ATP6V1E1 – ATPase H+ transporting V1 subunit E1 in Chlorocebus sabaeus [A0A0D9RPC0]

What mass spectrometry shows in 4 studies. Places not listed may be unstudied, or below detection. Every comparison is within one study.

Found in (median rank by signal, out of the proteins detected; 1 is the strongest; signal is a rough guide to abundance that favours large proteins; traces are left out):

- Vero E6 cells (Chlorocebus sabaeus with Severe acute respiratory syndrome coronavirus 2)	#880 of 4400 (3 studies, 780 to 1300)
- COS-7 cells	#1500 of 7900 (1 study)
- Vero E6 cells	#1500 of 5100 (2 studies, 1200 to 1900)